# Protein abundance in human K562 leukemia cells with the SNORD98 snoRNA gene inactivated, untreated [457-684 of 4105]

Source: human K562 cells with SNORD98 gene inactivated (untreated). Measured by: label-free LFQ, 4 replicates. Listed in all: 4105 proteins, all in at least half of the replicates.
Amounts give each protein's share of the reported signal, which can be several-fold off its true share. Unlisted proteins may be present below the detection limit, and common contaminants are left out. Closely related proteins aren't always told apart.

Serine/threonine-protein kinase VRK3 (VRK3): 0.039%; Eukaryotic translation initiation factor 3 subunit G (EIF3G): 0.039%; Hydroxyacyl-coenzyme A dehydrogenase, mitochondrial (HADH): 0.039%; Lon protease homolog, mitochondrial (LONP1): 0.039%; Purine nucleoside phosphorylase (PNP): 0.039%; Signal recognition particle 14 kDa protein (SRP14): 0.039%; Hypoxanthine-guanine phosphoribosyltransferase (HPRT1): 0.039%; DNA excision repair protein ERCC-5 (ERCC5): 0.039%, found in 3 of 4; Proteasome subunit beta type-2 (PSMB2): 0.038%; Ubiquitin-conjugating enzyme E2 variant 1 (UBE2V1): 0.038%; Dihydrolipoyllysine-residue acetyltransferase component of pyruvate dehydrogenase complex, mitochondrial (DLAT): 0.038%; Spermidine synthase (SRM): 0.038%; Ras-related protein Rab-7a (RAB7A): 0.038%; 55 kDa erythrocyte membrane protein (MPP1): 0.038%; Hypoxia up-regulated protein 1 (HYOU1): 0.038%; Putative RNA-binding protein Luc7-like 2 (LUC7L2): 0.038%; Histone H2AX (H2AX): 0.038%; RNA-binding protein 14 (RBM14): 0.038%; Peroxiredoxin-4 (PRDX4): 0.038%; Leucine--tRNA ligase, cytoplasmic (LARS1): 0.038%; Endoplasmic reticulum resident protein 29 (ERP29): 0.038%; Coronin-1C (CORO1C): 0.038%; Casein kinase I isoform alpha (CSNK1A1): 0.038%; H/ACA ribonucleoprotein complex subunit DKC1 (DKC1): 0.038%; RNA-splicing ligase RtcB homolog (RTCB): 0.037%; RuvB-like 2 (RUVBL2): 0.037%; Tubulin beta-6 chain (TUBB6): 0.037%; ATP-dependent RNA helicase DDX1 (DDX1): 0.037%; Small COPII coat GTPase SAR1A (SAR1A): 0.037%; Microtubule-associated protein 4 (MAP4): 0.037%.
26S proteasome non-ATPase regulatory subunit 14 (PSMD14): 0.037%; Catechol O-methyltransferase (COMT): 0.037%; Protein arginine N-methyltransferase 5 (PRMT5): 0.037%; Large ribosomal subunit protein eL42 (RPL36A): 0.037%; U1 small nuclear ribonucleoprotein C (SNRPC): 0.037%; Adenine phosphoribosyltransferase (APRT): 0.036%; Extended synaptotagmin-1 (ESYT1): 0.036%; ATP synthase F(1) complex subunit delta, mitochondrial (ATP5F1D): 0.036%; DNA topoisomerase 2-alpha (TOP2A): 0.036%; Ras-related protein Rab-11B (RAB11B): 0.036%; Macrophage migration inhibitory factor (MIF): 0.036%; Electron transfer flavoprotein subunit beta (ETFB): 0.036%; Protein arginine N-methyltransferase 1 (PRMT1): 0.036%; Probable ATP-dependent RNA helicase DDX17 (DDX17): 0.036%; Ribosomal L1 domain-containing protein 1 (RSL1D1): 0.036%; Carboxymethylenebutenolidase homolog (CMBL): 0.035%; DNA replication licensing factor MCM4 (MCM4): 0.035%; Transformer-2 protein homolog beta (TRA2B): 0.035%; 26S proteasome non-ATPase regulatory subunit 5 (PSMD5): 0.035%; N-acetylneuraminate-9-phosphate synthase (NANS): 0.035%; Protein diaphanous homolog 1 (DIAPH1): 0.035%; Polyadenylate-binding protein (PABPC4): 0.035%; Thioredoxin-like protein 1 (TXNL1): 0.035%; WD repeat-containing protein 1 (WDR1): 0.035%; Phenylalanine--tRNA ligase alpha subunit (FARSA): 0.035%; Nucleoplasmin-3 (NPM3): 0.035%; Ribonuclease inhibitor (RNH1): 0.035%; Nuclear mitotic apparatus protein 1 (NUMA1): 0.035%; Protein-L-isoaspartate(D-aspartate) O-methyltransferase (PCMT1): 0.035%; DNA replication licensing factor MCM3 (MCM3): 0.035%.
D-3-phosphoglycerate dehydrogenase (PHGDH): 0.035%; Elongin-C (ELOC): 0.035%; Serine-threonine kinase receptor-associated protein (STRAP): 0.035%; DNA topoisomerase 1 (TOP1): 0.034%; Eukaryotic translation initiation factor 5 (EIF5): 0.034%; Nucleolar protein 56 (NOP56): 0.034%; Small nuclear ribonucleoprotein-associated proteins B and B' (SNRPB/SNRPN): 0.034%; Cytosol aminopeptidase (LAP3): 0.034%; Spectrin beta chain, non-erythrocytic 1 (SPTBN1): 0.034%; Histone acetyltransferase type B catalytic subunit (HAT1): 0.034%; Trifunctional enzyme subunit beta, mitochondrial (HADHB): 0.034%; Sal-like protein 2 (SALL2): 0.034%, found in 3 of 4; UMP-CMP kinase (CMPK1): 0.034%; Regulator of chromosome condensation (RCC1): 0.034%; Glycylpeptide N-tetradecanoyltransferase 1 (NMT1): 0.034%; Serine/arginine-rich splicing factor 9 (SRSF9): 0.034%; Serpin B6 (SERPINB6): 0.033%; Cysteine and histidine-rich domain-containing protein 1 (CHORDC1): 0.033%; Lactoylglutathione lyase (GLO1): 0.033%; Bleomycin hydrolase (BLMH): 0.033%; Stalled ribosome sensor GCN1 (GCN1): 0.033%; Cytochrome c oxidase subunit 2 (MT-CO2): 0.033%; Ribonucleoside-diphosphate reductase large subunit (RRM1): 0.033%; MICOS complex subunit MIC60 (IMMT): 0.033%; Uroporphyrinogen decarboxylase (UROD): 0.033%; Vasodilator-stimulated phosphoprotein (VASP): 0.033%; Splicing factor 1 (SF1): 0.033%; 26S proteasome regulatory subunit 4 (PSMC1): 0.033%; U1 small nuclear ribonucleoprotein 70 kDa (SNRNP70): 0.033%; Arginine--tRNA ligase, cytoplasmic (RARS1): 0.032%.
RNA-binding protein Raly (RALY): 0.032%; UV excision repair protein RAD23 homolog B (RAD23B): 0.032%; 2,4-dienoyl-CoA reductase [(3E)-enoyl-CoA-producing], mitochondrial (DECR1): 0.032%; Peptidyl-prolyl cis-trans isomerase F, mitochondrial (PPIF): 0.032%; Proteasome subunit beta type-7 (PSMB7): 0.032%; Thioredoxin domain-containing protein 5 (TXNDC5): 0.032%; Glutamine amidotransferase-like class 1 domain-containing protein 3, mitochondrial (GATD3): 0.032%; Enhancer of rudimentary homolog (ERH): 0.032%; Eukaryotic translation initiation factor 3 subunit A (EIF3A): 0.032%; Dolichyl-diphosphooligosaccharide--protein glycosyltransferase 48 kDa subunit (DDOST): 0.032%; Keratin, type I cytoskeletal 19 (KRT19): 0.032%; Glutamate dehydrogenase 1, mitochondrial (GLUD1): 0.032%; NADH-ubiquinone oxidoreductase 75 kDa subunit, mitochondrial (NDUFS1): 0.032%; Stromal cell-derived factor 2-like protein 1 (SDF2L1): 0.032%; Serine/threonine-protein phosphatase PP1-alpha catalytic subunit (PPP1CA): 0.032%; ATP-dependent RNA helicase DHX15 (DHX15): 0.032%; 26S proteasome non-ATPase regulatory subunit 4 (PSMD4): 0.032%; Glutamine--tRNA ligase (QARS1): 0.031%; Ribose-phosphate pyrophosphokinase 1 (PRPS1): 0.031%; Ras-related C3 botulinum toxin substrate 1 (RAC1): 0.031%; Splicing factor 3B subunit 3 (SF3B3): 0.031%; 26S proteasome non-ATPase regulatory subunit 3 (PSMD3): 0.031%; Heat shock protein 105 kDa (HSPH1): 0.031%; Nucleolar and coiled-body phosphoprotein 1 (NOLC1): 0.031%; Cartilage-associated protein (CRTAP): 0.031%, found in 3 of 4; Eukaryotic translation initiation factor 3 subunit K (EIF3K): 0.031%; Catalase (CAT): 0.031%; V-type proton ATPase catalytic subunit A (ATP6V1A): 0.031%; Prothymosin alpha (PTMA): 0.031%; Tyrosine-protein kinase Yes (YES1): 0.031%.
14-3-3 protein theta (YWHAQ): 0.031%; 26S proteasome regulatory subunit 7 (PSMC2): 0.03%; 116 kDa U5 small nuclear ribonucleoprotein component (EFTUD2): 0.03%; ATP-dependent RNA helicase DDX18 (DDX18): 0.03%; UV excision repair protein RAD23 homolog A (RAD23A): 0.03%; Cullin-associated NEDD8-dissociated protein 1 (CAND1): 0.03%; Thioredoxin domain-containing protein 17 (TXNDC17): 0.03%; Basigin (BSG): 0.03%; Fructose-bisphosphate aldolase C (ALDOC): 0.03%; Fumarylacetoacetase (FAH): 0.03%; Acylglycerol kinase, mitochondrial (AGK): 0.03%; Protein YIPF4 (YIPF4): 0.03%, found in 2 of 4; Reticulon-3 (RTN3): 0.03%; Calumenin (CALU): 0.03%; Signal recognition particle 9 kDa protein (SRP9): 0.03%; Mitogen-activated protein kinase 1 (MAPK1): 0.03%; Succinate dehydrogenase [ubiquinone] flavoprotein subunit, mitochondrial (SDHA): 0.029%; 26S proteasome non-ATPase regulatory subunit 7 (PSMD7): 0.029%; NHP2-like protein 1 (SNU13): 0.029%; Eukaryotic initiation factor 4A-III (EIF4A3): 0.029%; Polyadenylate-binding protein 2 (PABPN1): 0.029%; Delta-1-pyrroline-5-carboxylate dehydrogenase, mitochondrial (ALDH4A1): 0.029%; Protein phosphatase 1F (PPM1F): 0.029%; Monocarboxylate transporter 1 (SLC16A1): 0.029%; Protein 4.1 (EPB41): 0.029%; Ornithine aminotransferase, mitochondrial (OAT): 0.029%; Eukaryotic translation initiation factor 5B (EIF5B): 0.029%; RNA-binding protein 39 (RBM39): 0.029%; Apoptosis-inducing factor 1, mitochondrial (AIFM1): 0.029%; Small nuclear ribonucleoprotein Sm D2 (SNRPD2): 0.029%.
Calpain-1 catalytic subunit (CAPN1): 0.028%; Splicing factor 3B subunit 2 (SF3B2): 0.028%; Inositol-3-phosphate synthase 1 (ISYNA1): 0.028%; Alpha-centractin (ACTR1A): 0.028%; Pleckstrin homology domain-containing family A member 5 (PLEKHA5): 0.028%, found in 3 of 4; 26S proteasome regulatory subunit 8 (PSMC5): 0.028%; Ubiquilin-1 (UBQLN1): 0.028%; Hsp90 co-chaperone Cdc37 (CDC37): 0.028%; Dipeptidyl peptidase 1 (CTSC): 0.028%; Large ribosomal subunit protein eL32 (RPL32): 0.028%; ATP-binding cassette sub-family F member 1 (ABCF1): 0.028%; ATPase family AAA domain-containing protein 3A (ATAD3A): 0.028%; RNA-binding protein 8A (RBM8A): 0.028%; FACT complex subunit SSRP1 (SSRP1): 0.028%; ADP-sugar pyrophosphatase (NUDT5): 0.028%; Nucleoprotein TPR (TPR): 0.028%; U3 small nucleolar RNA-associated protein 18 homolog (UTP18): 0.028%; Protein mago nashi homolog 2 (MAGOHB): 0.028%; Mitochondrial carrier homolog 2 (MTCH2): 0.028%; Gamma-tubulin complex component 4 (TUBGCP4): 0.028%; AP-2 complex subunit beta (AP2B1): 0.027%; Mitochondrial import inner membrane translocase subunit TIM44 (TIMM44): 0.027%; Fatty acid CoA ligase Acsl3 (ACSL3): 0.027%; RalBP1-associated Eps domain-containing protein 1 (REPS1): 0.027%; ADP-ribosylation factor-like protein 8B (ARL8B): 0.027%; Eukaryotic translation initiation factor 4E (EIF4E): 0.027%; Zinc finger RNA-binding protein (ZFR): 0.027%; CXXC motif containing zinc binding protein (CZIB): 0.027%; Phenylalanine--tRNA ligase beta subunit (FARSB): 0.027%; Protein TFG (TFG): 0.027%.
Pyrroline-5-carboxylate reductase 1, mitochondrial (PYCR1): 0.027%; Protein CutA (CUTA): 0.027%; LIM and SH3 domain protein 1 (LASP1): 0.027%; Mitochondrial import receptor subunit TOM40 homolog (TOMM40): 0.027%; Splicing factor 3A subunit 1 (SF3A1): 0.027%; Histidine--tRNA ligase, cytoplasmic (HARS1): 0.027%; ATP-dependent 6-phosphofructokinase, platelet type (PFKP): 0.027%; Scaffold attachment factor B1 (SAFB): 0.027%; U3 small nucleolar RNA-interacting protein 2 (RRP9): 0.027%; Protein transport protein Sec31A (SEC31A): 0.027%; 26S proteasome non-ATPase regulatory subunit 1 (PSMD1): 0.027%; Reticulon-4 (RTN4): 0.027%; Golgin subfamily A member 4 (GOLGA4): 0.027%, found in 2 of 4; Histone H1.3 (H1-3): 0.026%; Importin-7 (IPO7): 0.026%; ATP synthase peripheral stalk subunit OSCP, mitochondrial (ATP5PO): 0.026%; Ribosome biogenesis protein WDR12 (WDR12): 0.026%; Rootletin (CROCC): 0.026%, found in 3 of 4; PDZ and LIM domain protein 1 (PDLIM1): 0.026%; Programmed cell death protein 6 (PDCD6): 0.026%; Synaptic vesicle membrane protein VAT-1 homolog (VAT1): 0.026%; SAM domain-containing protein SAMSN-1 (SAMSN1): 0.026%; Ras-related protein Rab-10 (RAB10): 0.026%; Leukotriene A-4 hydrolase (LTA4H): 0.026%; Calpain small subunit 1 (CAPNS1): 0.026%; Cytochrome c oxidase subunit 4 isoform 1, mitochondrial (COX4I1): 0.026%; RNA cytidine acetyltransferase (NAT10): 0.026%; U5 small nuclear ribonucleoprotein 200 kDa helicase (SNRNP200): 0.026%; Thyroid hormone receptor-associated protein 3 (THRAP3): 0.026%; NEDD8-conjugating enzyme Ubc12 (UBE2M): 0.026%.
Eukaryotic translation initiation factor 2 subunit 2 (EIF2S2): 0.025%; Unconventional myosin-XVIIIb (MYO18B): 0.025%; Cytochrome b-c1 complex subunit 1, mitochondrial (UQCRC1): 0.025%; Serine/arginine-rich splicing factor 10 (SRSF10): 0.025%; Mitotic checkpoint protein BUB3 (BUB3): 0.025%; Coatomer subunit alpha (COPA): 0.025%; Eukaryotic translation initiation factor 3 subunit D (EIF3D): 0.025%; 14-3-3 protein beta/alpha (YWHAB): 0.025%; Probable rRNA-processing protein EBP2 (EBNA1BP2): 0.025%; Regulator of nonsense transcripts 1 (UPF1): 0.025%; RNA-binding protein RO60 (RO60): 0.025%; 26S proteasome regulatory subunit 6B (PSMC4): 0.025%; Nardilysin (NRDC): 0.025%; Coatomer subunit beta (COPB1): 0.025%; Aminoacyl tRNA synthase complex-interacting multifunctional protein 1 (AIMP1): 0.025%; SRA stem-loop-interacting RNA-binding protein, mitochondrial (SLIRP): 0.025%; Heterogeneous nuclear ribonucleoprotein U-like protein 2 (HNRNPUL2): 0.025%; Ras-related protein Rab-5C (RAB5C): 0.025%.